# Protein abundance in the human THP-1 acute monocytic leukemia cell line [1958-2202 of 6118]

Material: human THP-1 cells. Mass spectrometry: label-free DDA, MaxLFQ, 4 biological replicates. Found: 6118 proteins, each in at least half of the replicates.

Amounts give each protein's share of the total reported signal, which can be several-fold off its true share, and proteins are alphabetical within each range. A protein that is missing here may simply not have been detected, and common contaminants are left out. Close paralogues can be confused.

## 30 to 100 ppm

| gene | description |
| --- | --- |
| AAMP | Angio-associated migratory cell protein |
| AARSD1 | Alanyl-tRNA editing protein Aarsd1 |
| ACTR1A | Alpha-centractin |
| ADI1 | Acireductone dioxygenase |
| AGL | Glycogen debranching enzyme |
| AK6 | Adenylate kinase isoenzyme 6 |
| AKAP1 | A-kinase anchor protein 1, mitochondrial |
| ALCAM | CD166 antigen |
| ANKFY1 | Rabankyrin-5 |
| ANKRD44 | Serine/threonine-protein phosphatase 6 regulatory ankyrin repeat subunit B |
| ANPEP | Aminopeptidase N |
| APAF1 | Apoptotic protease-activating factor 1 |
| APOE | Apolipoprotein E |
| ARHGEF18 | Rho guanine nucleotide exchange factor 18 |
| ARMC8 | Armadillo repeat-containing protein 8 |
| ARPC1A | Actin-related protein 2/3 complex subunit 1A |
| ATP6V0D1 | V-type proton ATPase subunit d 1 |
| AUP1 | Lipid droplet-regulating VLDL assembly factor AUP1 |
| BCKDHA | 2-oxoisovalerate dehydrogenase subunit alpha, mitochondrial |
| BICD2 | Protein bicaudal D homolog 2 |
| BLVRB | Flavin reductase (NADPH) |
| BMS1 | Ribosome biogenesis protein BMS1 homolog |
| BRAT1 | Integrator complex assembly factor BRAT1 |
| C1orf50 | Uncharacterized protein C1orf50 |
| C9orf78 | Splicing factor C9orf78 |
| CASP2 | Caspase-2 |
| CD2AP | CD2-associated protein |
| CD74 | HLA class II histocompatibility antigen gamma chain |
| CD99 | CD99 antigen |
| CDC20 | Cell division cycle protein 20 homolog |
| CDK2 | Cyclin-dependent kinase 2 |
| CDK5RAP3 | CDK5 regulatory subunit-associated protein 3 |
| CEBPA | CCAAT/enhancer-binding protein alpha |
| CERS2 | Ceramide synthase 2 |
| CERT1 | Ceramide transfer protein |
| CHD1L | Chromodomain-helicase-DNA-binding protein 1-like |
| CLIP1 | CAP-Gly domain-containing linker protein 1 |
| CLNS1A | Methylosome subunit pICln |
| CLPB | Mitochondrial disaggregase |
| CLPP | ATP-dependent Clp protease proteolytic subunit, mitochondrial |
| CNN3 | Calponin-3 |
| COPG2 | Coatomer subunit gamma-2 |
| CSTF1 | Cleavage stimulation factor subunit 1 |
| CTBP2 | C-terminal-binding protein 2 |
| CTCF | Transcriptional repressor CTCF |
| CTNNA1 | Catenin alpha-1 |
| CTNND1 | Catenin delta-1 |
| CWF19L1 | CWF19-like protein 1 |
| CYCS | Cytochrome c |
| DFFA | DNA fragmentation factor subunit alpha |
| DHCR24 | Delta(24)-sterol reductase |
| DHX8 | ATP-dependent RNA helicase DHX8 |
| DNAJC11 | DnaJ homolog subfamily C member 11 |
| DOK3 | Docking protein 3 |
| DPF2 | Zinc finger protein ubi-d4 |
| DR1 | Protein Dr1 |
| DSC2 | Desmocollin-2 |
| DSTN | Destrin |
| DYNLRB1 | Dynein light chain roadblock-type 1 |
| E9PSI1 | Transmembrane 9 superfamily member |
| EDC3 | Enhancer of mRNA-decapping protein 3 |
| EEF1E1 | Eukaryotic translation elongation factor 1 epsilon-1 |
| EEFSEC | Selenocysteine-specific elongation factor |
| EIF2B1 | Translation initiation factor eIF2B subunit alpha |
| EIF2B3 | Translation initiation factor eIF2B subunit gamma |
| EIF4G3 | Eukaryotic translation initiation factor 4 gamma 3 |
| ERMP1 | Endoplasmic reticulum metallopeptidase 1 |
| FADS2 | Acyl-CoA 6-desaturase |
| FAM114A2 | Protein FAM114A2 |
| FCER1G | High affinity immunoglobulin epsilon receptor subunit gamma |
| FHOD1 | FH1/FH2 domain-containing protein 1 |
| FKBP2 | Peptidyl-prolyl cis-trans isomerase FKBP2 |
| FKBP8 | Peptidyl-prolyl cis-trans isomerase FKBP8 |
| FRG1 | Protein FRG1 |
| FTL | Ferritin light chain |
| GABPA | GA-binding protein alpha chain |
| GATAD2B | Transcriptional repressor p66-beta |
| GCDH | Glutaryl-CoA dehydrogenase, mitochondrial |
| GCLM | Glutamate--cysteine ligase regulatory subunit |
| GEMIN4 | Gem-associated protein 4 |
| GGCT | Gamma-glutamylcyclotransferase |
| GLYR1 | Cytokine-like nuclear factor N-PAC |
| GMPPA | Mannose-1-phosphate guanylyltransferase regulatory subunit alpha |
| GMPPB | Mannose-1-phosphate guanylyltransferase catalytic subunit beta |
| GNAI3 | Guanine nucleotide-binding protein G(i) subunit alpha-3 |
| GNL2 | Nucleolar GTP-binding protein 2 |
| GOPC | Golgi-associated PDZ and coiled-coil motif-containing protein |
| GPX4 | Phospholipid hydroperoxide glutathione peroxidase GPX4 |
| GRWD1 | Glutamate-rich WD repeat-containing protein 1 |
| GTF2F1 | General transcription factor IIF subunit 1 |
| GTPBP1 | GTP-binding protein 1 |
| H0YIV9 | Glutamyl-tRNA(Gln) amidotransferase subunit C, mitochondrial |
| H1-10 | Histone H1.10 |
| HEBP2 | Heme-binding protein 2 |
| HELLS | Lymphoid-specific helicase |
| HMGN2 | Non-histone chromosomal protein HMG-17 |
| IFI35 | Interferon-induced 35 kDa protein |
| IGF2BP3 | Insulin-like growth factor 2 mRNA-binding protein 3 |
| IKBIP | Inhibitor of nuclear factor kappa-B kinase-interacting protein |
| IMPA1 | Inositol monophosphatase 1 |
| INTS1 | Integrator complex subunit 1 |
| IRF2BP1 | Interferon regulatory factor 2-binding protein 1 |
| IWS1 | Protein IWS1 homolog |
| JPT2 | Jupiter microtubule associated homolog 2 |
| KRI1 | Protein KRI1 homolog |
| KRR1 | KRR1 small subunit processome component homolog |
| KYNU | Kynureninase |
| LARP7 | La-related protein 7 |
| LCP2 | Lymphocyte cytosolic protein 2 |
| LPCAT2 | Lysophosphatidylcholine acyltransferase 2 |
| LRCH3 | DISP complex protein LRCH3 |
| LRCH4 | Leucine-rich repeat and calponin homology domain-containing protein 4 |
| LSM6 | U6 snRNA-associated Sm-like protein LSm6 |
| LYN | Tyrosine-protein kinase Lyn |
| MAD2L1 | Mitotic spindle assembly checkpoint protein MAD2A |
| MADD | MAP kinase-activating death domain protein |
| MAP1S | Microtubule-associated protein 1S |
| MAPKAPK3 | MAP kinase-activated protein kinase 3 |
| MEMO1 | Protein MEMO1 |
| METTL13 | eEF1A lysine and N-terminal methyltransferase |
| MIA2 | Melanoma inhibitory activity protein 2 |
| MORC3 | MORC family CW-type zinc finger protein 3 |
| MRPL38 | Large ribosomal subunit protein mL38 |
| MRPS2 | Small ribosomal subunit protein uS2m |
| MRPS7 | Small ribosomal subunit protein uS7m |
| MTA1 | Metastasis-associated protein MTA1 |
| MYH10 | Myosin-10 |
| NAGA | Alpha-N-acetylgalactosaminidase |
| NDRG1 | Protein NDRG1 |
| NDUFS7 | NADH dehydrogenase [ubiquinone] iron-sulfur protein 7, mitochondrial |
| NELFB | Negative elongation factor B |
| NFS1 | Cysteine desulfurase |
| NKRF | NF-kappa-B-repressing factor |
| NOB1 | RNA-binding protein NOB1 |
| NPTN | Neuroplastin |
| NSUN5 | 28S rRNA (cytosine-C(5))-methyltransferase |
| NUCB1 | Nucleobindin-1 |
| NUP88 | Nuclear pore complex protein Nup88 |
| NUSAP1 | Nucleolar and spindle-associated protein 1 |
| OAT | Ornithine aminotransferase, mitochondrial |
| OS9 | Protein OS-9 |
| OSTC | Oligosaccharyltransferase complex subunit OSTC |
| PCID2 | PCI domain-containing protein 2 |
| PDHX | Pyruvate dehydrogenase protein X component, mitochondrial |
| PGP | Glycerol-3-phosphate phosphatase |
| PHF3 | PHD finger protein 3 |
| PICALM | Phosphatidylinositol-binding clathrin assembly protein |
| PIK3CD | Phosphatidylinositol 4,5-bisphosphate 3-kinase catalytic subunit delta isoform |
| PIK3R1 | Phosphatidylinositol 3-kinase regulatory subunit alpha |
| PIP4K2A | Phosphatidylinositol 5-phosphate 4-kinase type-2 alpha |
| PLA2G4A | Cytosolic phospholipase A2 |
| POGZ | Pogo transposable element with ZNF domain |
| POLD2 | DNA polymerase delta subunit 2 |
| POLDIP2 | Polymerase delta-interacting protein 2 |
| POLR2H | DNA-directed RNA polymerases I, II, and III subunit RPABC3 |
| POP1 | Ribonucleases P/MRP protein subunit POP1 |
| PPAT | Amidophosphoribosyltransferase |
| PPIL1 | Peptidyl-prolyl cis-trans isomerase-like 1 |
| PPP1R10 | Serine/threonine-protein phosphatase 1 regulatory subunit 10 |
| PPP1R9B | Neurabin-2 |
| PPP3R1 | Calcineurin subunit B type 1 |
| PPP4R2 | Serine/threonine-protein phosphatase 4 regulatory subunit 2 |
| PPP4R3A | Serine/threonine-protein phosphatase 4 regulatory subunit 3A |
| PRCP | Lysosomal Pro-X carboxypeptidase |
| PRIM2 | DNA primase large subunit |
| PRKAA1 | 5'-AMP-activated protein kinase catalytic subunit alpha-1 |
| PRPSAP2 | Phosphoribosyl pyrophosphate synthase-associated protein 2 |
| PSMD10 | 26S proteasome non-ATPase regulatory subunit 10 |
| PSMD5 | 26S proteasome non-ATPase regulatory subunit 5 |
| PSMD9 | 26S proteasome non-ATPase regulatory subunit 9 |
| PTPN23 | Tyrosine-protein phosphatase non-receptor type 23 |
| PTPN7 | Tyrosine-protein phosphatase non-receptor type 7 |
| PUM1 | Pumilio homolog 1 |
| PUS1 | Pseudouridylate synthase 1 homolog |
| PYM1 | Partner of Y14 and mago |
| RAB11FIP1 | Rab11 family-interacting protein 1 |
| RAB6A | Ras-related protein Rab-6A |
| RBBP6 | E3 ubiquitin-protein ligase RBBP6 |
| RBM10 | RNA-binding protein 10 |
| RBM22 | Pre-mRNA-splicing factor RBM22 |
| RBM27 | RNA-binding protein 27 |
| RDX | Radixin |
| REPS1 | RalBP1-associated Eps domain-containing protein 1 |
| REXO2 | Oligoribonuclease, mitochondrial |
| RHEB | GTP-binding protein Rheb |
| RMC1 | Regulator of MON1-CCZ1 complex |
| RNPS1 | RNA-binding protein with serine-rich domain 1 |
| RPS10 | Small ribosomal subunit protein eS10 |
| RRM2 | Ribonucleoside-diphosphate reductase subunit M2 |
| RRP1 | Ribosomal RNA processing protein 1 homolog A |
| RRS1 | Ribosome biogenesis regulatory protein homolog |
| SATB2 | DNA-binding protein SATB2 |
| SCYL1 | N-terminal kinase-like protein |
| SEH1L | Nucleoporin SEH1 |
| SEL1L | Protein sel-1 homolog 1 |
| SEPHS1 | Selenide, water dikinase 1 |
| SETX | Probable helicase senataxin |
| SKIC2 | Superkiller complex protein 2 |
| SLC4A1AP | Kanadaptin |
| SLFN11 | Schlafen family member 11 |
| SMARCA2 | SWI/SNF-related matrix-associated actin-dependent regulator of chromatin subfamily A member 2 |
| SMS | Spermine synthase |
| SPCS3 | Signal peptidase complex subunit 3 |
| SPECC1 | Cytospin-B |
| SRGN | Serglycin |
| STAU1 | Double-stranded RNA-binding protein Staufen homolog 1 |
| STUB1 | E3 ubiquitin-protein ligase CHIP |
| SUMF2 | Inactive C-alpha-formylglycine-generating enzyme 2 |
| SUMO3 | Small ubiquitin-related modifier 3 |
| SURF4 | Surfeit locus protein 4 |
| SUZ12 | Polycomb protein SUZ12 |
| TAOK3 | Serine/threonine-protein kinase TAO3 |
| TAP2 | Antigen peptide transporter 2 |
| TARS2 | Threonine--tRNA ligase, mitochondrial |
| TBL2 | Transducin beta-like protein 2 |
| THUMPD1 | THUMP domain-containing protein 1 |
| TMEM109 | Voltage-gated monoatomic cation channel TMEM109 |
| TNFAIP8L2 | Tumor necrosis factor alpha-induced protein 8-like protein 2 |
| TNS3 | Tensin-3 |
| TOE1 | Target of EGR1 protein 1 |
| TRAPPC3 | Trafficking protein particle complex subunit 3 |
| TSR1 | Pre-rRNA-processing protein TSR1 homolog |
| TUBA1A | Tubulin alpha-1A chain |
| TYMP | Thymidine phosphorylase |
| UAP1 | UDP-N-acetylhexosamine pyrophosphorylase |
| UBA5 | Ubiquitin-like modifier-activating enzyme 5 |
| UBE3A | Ubiquitin-protein ligase E3A |
| UBL5 | Ubiquitin-like protein 5 |
| UBQLN4 | Ubiquilin-4 |
| UBR5 | E3 ubiquitin-protein ligase UBR5 |
| UBR7 | Putative E3 ubiquitin-protein ligase UBR7 |
| UCHL3 | Ubiquitin carboxyl-terminal hydrolase isozyme L3 |
| UTP14A | U3 small nucleolar RNA-associated protein 14 homolog A |
| UTP6 | U3 small nucleolar RNA-associated protein 6 homolog |
| VIRMA | Protein virilizer homolog |
| VPS26A | Vacuolar protein sorting-associated protein 26A |
| VWA8 | von Willebrand factor A domain-containing protein 8 |
| WAS | Actin nucleation-promoting factor WAS |
| WDR26 | WD repeat-containing protein 26 |
| WDR33 | pre-mRNA 3' end processing protein WDR33 |
| YBX3 | Y-box-binding protein 3 |
| ZC3H4 | Zinc finger CCCH domain-containing protein 4 |
| ZC3H7A | Zinc finger CCCH domain-containing protein 7A |
| ZC3HAV1L | Zinc finger CCCH-type antiviral protein 1-like |
| ZMYM2 | Zinc finger MYM-type protein 2 |